Title: Mus musculus Lpp (Lipoma-preferred partner homolog) (entries 1 to 191 of 382)

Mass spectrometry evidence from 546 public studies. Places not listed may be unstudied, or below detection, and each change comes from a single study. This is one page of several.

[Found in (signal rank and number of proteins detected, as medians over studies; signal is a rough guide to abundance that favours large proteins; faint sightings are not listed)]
- aortic root: rank 29 of 2400 (1 study)
- aorta: rank 74 of 2800 (6 studies, 17 to 150)
- thoracic aorta: rank 120 of 4400 (2 studies, 47 to 190)
- small mesenteric artery: rank 61 of 1100 (1 study)
- cecum: rank 140 of 4200 (1 study)
- glomeruli: rank 210 of 9700 (1 study)
- middle cerebral artery: rank 77 of 1100 (1 study)
- aortic arch: rank 110 of 1700 (3 studies, 47 to 270)
- mesangial cells: rank 180 of 3500 (1 study)
- large intestine: rank 280 of 7300 (1 study)
- colon (Mus musculus with Citrobacter rodentium): rank 270 of 4700 (1 study)
- colon: rank 230 of 3300 (12 studies, middle half 150 to 260)
- skin fibroblasts: rank 320 of 5400 (1 study)
- stomach: rank 400 of 7700 (3 studies, 220 to 400)
- pericytes: rank 360 of 5000 (1 study)
- lung fibroblasts: rank 440 of 7100 (1 study)
- superior mesenteric artery: rank 260 of 2400 (1 study)
- liver endothelial cells: rank 340 of 4100 (1 study)
- ovary: rank 480 of 6900 (2 studies, 470 to 500)
- iKras PDAC cells: rank 440 of 5100 (1 study)
- calvarial osteoblasts: rank 440 of 4800 (1 study)
- TtT/GF cells: rank 280 of 2000 (1 study)
- liver sinusoidal endothelial cells: rank 520 of 6500 (1 study)
- small cell lung cancer cells: rank 490 of 5700 (1 study)
- glomerulus: rank 420 of 4200 (5 studies, 170 to 1100)
- glomerular endothelial cells: rank 420 of 4000 (1 study)
- tenocytes: rank 550 of 6200 (1 study)
- bEnd.3 cells: rank 510 of 5300 (2 studies, 400 to 630)
- intestinal smooth muscle: rank 220 of 960 (1 study)
- intestine: rank 640 of 7600 (3 studies, 450 to 1200)
- reprogrammed hepatocytes: rank 460 of 3800 (1 study)
- Renca cells: rank 230 of 920 (1 study)
- podocytes: rank 560 of 5500 (2 studies, 300 to 820)
- lung: rank 540 of 5000 (22 studies, middle half 330 to 760)
- distal colon: rank 600 of 6000 (1 study)
- lymph node fibroblastic reticular cells: rank 410 of 2800 (1 study)
- kidney glomerulus: rank 740 of 8800 (1 study)
- ileum: rank 320 of 1600 (3 studies, 240 to 1100)
- CLU177 cells: rank 520 of 4100 (1 study)
- small intestine: rank 630 of 6000 (2 studies, 620 to 640)
- alveolar type 2 cells: rank 500 of 3700 (1 study)
- cardiac endothelial cells: rank 380 of 2100 (1 study)
- colon epithelium (Mus musculus with Citrobacter rodentium): rank 670 of 6300 (1 study)
- embryonic fibroblasts: rank 610 of 5000 (25 studies, middle half 450 to 860)
- ileum (Mus musculus with Schistosoma mansoni): rank 300 of 1100 (1 study)
- renal proximal tubule cells: rank 410 of 2000 (1 study)
- hepatocellular carcinoma tumor: rank 300 of 1100 (1 study)
- visceral adipose tissue: rank 750 of 6300 (2 studies, 510 to 990)
- pulmonary artery smooth muscle cells: rank 450 of 2200 (1 study)
- colon epithelial cells: rank 750 of 5800 (4 studies, 530 to 1900)
- mIMCD-3 cells: rank 720 of 5100 (2 studies, 530 to 910)
- proximal colon: rank 810 of 5900 (1 study)
- muscle stem cells: rank 800 of 5900 (2 studies, 730 to 870)
- subcutaneous adipose tissue: rank 850 of 6200 (2 studies, 820 to 870)
- NIH-3T3 cells: rank 740 of 4600 (8 studies, middle half 550 to 1300)
- cecal submucosal edema: rank 500 of 2100 (1 study)
- granulosa cells: rank 640 of 3200 (1 study)
- kidney tubules: rank 880 of 6100 (2 studies, 780 to 980)
- fibroblasts: rank 900 of 6400 (2 studies, 850 to 960)
- MPC3 cells: rank 570 of 2500 (1 study)
- GT1-7 cells: rank 700 of 3700 (1 study)
- nucleus pulposus: rank 810 of 4300 (1 study)
- C2C12 cells: rank 1000 of 6100 (2 studies, 660 to 1400)
- right atrium: rank 970 of 5500 (2 studies, 720 to 1200)
- pancreatic cancer cells: rank 1100 of 7100 (1 study)
- cardiac outflow tract: rank 1100 of 6200 (1 study)
- spleen: rank 1100 of 7000 (10 studies, middle half 790 to 1700)
- gonadal adipose tissue: rank 1100 of 6400 (1 study)
- cortical thymic epithelial cells: rank 740 of 2900 (1 study)
- subcutaneous white adipose tissue: rank 1100 of 6100 (3 studies, 1100 to 1300)
- RIL-175 cells: rank 600 of 1900 (1 study)
- pancreatic beta cells: rank 720 of 2700 (2 studies, 130 to 1300)
- γδT17 cells: rank 1100 of 6100 (1 study)
- epididymal white adipose tissue: rank 980 of 4800 (5 studies, 390 to 1400)
- E0771 cells: rank 1100 of 6000 (1 study)
- paw skin: rank 1200 of 6900 (2 studies)
- kidney abscess (Mus musculus with Staphylococcus aureus): rank 670 of 2100 (1 study)
- cortical astrocytes: rank 910 of 3900 (2 studies, 630 to 1200)
- pancreatic islets: rank 1100 of 5900 (5 studies, 780 to 1400)
- kidney: rank 1100 of 5100 (26 studies, middle half 920 to 1300)
- circle of Willis: rank 950 of 4000 (1 study)
- prostate: rank 840 of 3100 (2 studies, 710 to 970)
- kidney medullary cells: rank 990 of 4200 (1 study)
- pancreatic cancer organoids: rank 1100 of 5100 (1 study)
- left atrium: rank 1100 of 5300 (2 studies, 1100 to 1200)
- intestinal crypts: rank 960 of 3800 (2 studies, 820 to 1100)
- adipose tissue: rank 1300 of 6500 (1 study)
- brain endothelial cells: rank 1000 of 4300 (5 studies, 770 to 2400)
- somites: rank 1400 of 7500 (1 study)
- kidney cortex: rank 690 of 1700 (2 studies, 570 to 820)
- 3T3-L1 adipocytes: rank 910 of 3000 (1 study)
- AML12 cells: rank 1100 of 4100 (3 studies, 380 to 1300)
- anterior presomitic mesoderm: rank 1500 of 7500 (1 study)
- intestinal epithelial cells: rank 1500 of 7300 (1 study)
- posterior presomitic mesoderm: rank 1500 of 7400 (1 study)
- gonadal white adipocytes: rank 1500 of 7600 (1 study)
- kidney (Mus musculus with Mouse kidney parvovirus): rank 840 of 2100 (1 study)
- primary hepatocytes: rank 1300 of 4900 (2 studies, 1100 to 1500)
- MEF cells: rank 1400 of 5100 (1 study)
- cancer-associated fibroblasts: rank 1400 of 5500 (1 study)
- thymus: rank 1700 of 7900 (2 studies, 1500 to 2000)
- jejunum: rank 1400 of 5400 (3 studies, 340 to 3000)
- primary myoblasts: rank 1400 of 5000 (2 studies, 980 to 1800)
- type II pneumocytes: rank 790 of 1600 (1 study)
- left ventricle: rank 1400 of 4800 (5 studies, 880 to 1800)
- muscle-tendon junction: rank 1200 of 3400 (1 study)
- cultured microglia: rank 1700 of 7000 (1 study)
- sublingual gland: rank 1200 of 3900 (1 study)
- sciatic nerve: rank 1500 of 5500 (6 studies, 620 to 2100)
- abscess interface (Mus musculus with Staphylococcus aureus): rank 940 of 2200 (1 study)
- C2C12 myoblasts: rank 840 of 1700 (1 study)
- lung tumor: rank 1500 of 5000 (2 studies, 1200 to 1700)
- Paneth cells (Mus musculus with Salmonella enterica): rank 1400 of 4600 (1 study)
- hepatoma cells: rank 1900 of 8600 (1 study)
- Hepa 1-6 cells: rank 1600 of 6100 (2 studies, 1300 to 2000)
- LM3 cells: rank 1600 of 5800 (1 study)
- right ventricle: rank 1500 of 4800 (4 studies, 1100 to 1800)
- testis: rank 1600 of 5500 (8 studies, middle half 1200 to 2000)
- B16-F10 cells: rank 1800 of 7400 (1 study)
- Paneth cells: rank 1500 of 4600 (1 study)
- cerebral microvessels: rank 1000 of 2300 (1 study)
- diaphragm: rank 1700 of 6100 (1 study)
- lung tumor-derived cells: rank 940 of 1800 (1 study)
- gastric epithelial cells: rank 1500 of 4400 (1 study)
- forebrain: rank 1900 of 7600 (1 study)
- natural killer cells: rank 1500 of 4600 (2 studies, 900 to 2100)
- heart: rank 1400 of 3700 (32 studies, middle half 1000 to 1600)
- C2C12 myotubes: rank 1400 of 3700 (4 studies, 710 to 3700)
- colon crypt stem cells: rank 910 of 1600 (1 study)
- intestinal organoids: rank 1500 of 4600 (3 studies, 940 to 2000)
- liver: rank 1600 of 4900 (82 studies, middle half 1300 to 1900)
- mammary tumor cells: rank 1200 of 2800 (2 studies, 830 to 1600)
- embryo head: rank 2000 of 7400 (1 study)
- LLC cells: rank 1700 of 5500 (1 study)
- CT26 cells: rank 1100 of 2100 (1 study)
- hepatocytes: rank 1900 of 6600 (3 studies, 840 to 2600)
- mini-oocytes: rank 1900 of 6000 (1 study)
- sperm: rank 1600 of 4600 (2 studies, 1200 to 2100)
- muscle: rank 1400 of 3500 (1 study)
- brown adipose tissue: rank 1700 of 4600 (9 studies, middle half 1400 to 1800)
- pancreas: rank 2100 of 7400 (2 studies, 1500 to 2800)
- osteoclasts: rank 1400 of 3400 (1 study)
- astrocytes: rank 2100 of 6800 (2 studies, 1600 to 2600)
- tendon: rank 1400 of 3000 (2 studies, 1100 to 1600)
- NCU10K cells: rank 1500 of 3600 (1 study)
- flexor digitorum brevis muscle: rank 1000 of 1700 (1 study)
- ML-1 cells: rank 2100 of 7000 (1 study)
- submandibular gland: rank 1600 of 3900 (1 study)
- heart infarct border zone: rank 1400 of 2900 (1 study)
- heart left ventricle: rank 1700 of 4600 (4 studies, 980 to 2400)
- skin: rank 1400 of 2700 (3 studies, 850 to 1500)
- colon absorptive progenitor cells: rank 1100 of 1600 (1 study)
- peripheral nerve: rank 1400 of 2900 (1 study)
- back skin: rank 1600 of 3600 (1 study)
- spermatogonia: rank 2300 of 7300 (1 study)
- dorsal root ganglion: rank 2400 of 7900 (3 studies, 2200 to 2900)
- liver-recruited macrophages: rank 1800 of 4600 (1 study)
- bone marrow-derived macrophages: rank 2100 of 6100 (9 studies, middle half 1900 to 2600)
- KP-1 cells: rank 1600 of 3600 (1 study)
- neuroblastoma tumor: rank 2500 of 8200 (2 studies, 2000 to 3100)
- peritoneal macrophages: rank 2300 of 6800 (1 study)
- mast cells: rank 2300 of 6600 (1 study)
- forepaw: rank 1700 of 3500 (1 study)
- lung adenocarcinoma cells: rank 2100 of 5500 (1 study)
- Pfa1 cells: rank 1800 of 4100 (1 study)
- pancreatic ductal adenocarcinoma xenograft (Homo sapiens with Mus musculus): rank 1500 of 2800 (1 study)
- small intestine epithelium: rank 1900 of 4200 (2 studies, 1800 to 2000)
- pancreatic epithelial cells: rank 2100 of 5400 (1 study)
- round spermatids: rank 2300 of 6100 (2 studies, 1300 to 3400)
- gastrocnemius muscle: rank 2000 of 4700 (2 studies, 1600 to 2500)
- muscle satellite cells: rank 1600 of 2700 (1 study)
- immortalized bone marrow-derived macrophages: rank 2000 of 4300 (4 studies, 1700 to 4000)
- soleus muscle: rank 2000 of 4500 (6 studies, 1600 to 2800)
- skeletal muscle: rank 1800 of 3700 (12 studies, middle half 1500 to 2200)
- Pfa1 embryonic fibroblasts: rank 1700 of 2800 (1 study)
- Hoxb8-derived macrophages: rank 2300 of 5100 (2 studies, 1500 to 3000)
- tibialis anterior muscle: rank 1800 of 3000 (1 study)
- quadriceps muscle: rank 2200 of 4700 (2 studies, 1900 to 2500)
- cerebrospinal fluid: rank 1700 of 2800 (1 study)
- head: rank 2500 of 5800 (1 study)
- gastruloids: rank 2400 of 5500 (1 study)
- rectus femoris muscle: rank 1700 of 2700 (1 study)
- bone marrow-derived dendritic cells: rank 1900 of 3200 (1 study)
- microglia: rank 2700 of 6500 (4 studies, 1400 to 3600)
- KPK cells: rank 2000 of 3700 (1 study)
- Y1 cells: rank 2000 of 3400 (1 study)
- alveolar macrophages: rank 2200 of 4000 (1 study)
- blastocyst: rank 2300 of 4300 (2 studies, 2000 to 2500)
- Th2 cells: rank 3200 of 7200 (2 studies, 2700 to 3700)
- retinal progenitor cells: rank 2600 of 4700 (1 study)
- cerebellum: rank 3100 of 6600 (5 studies, 2400 to 3700)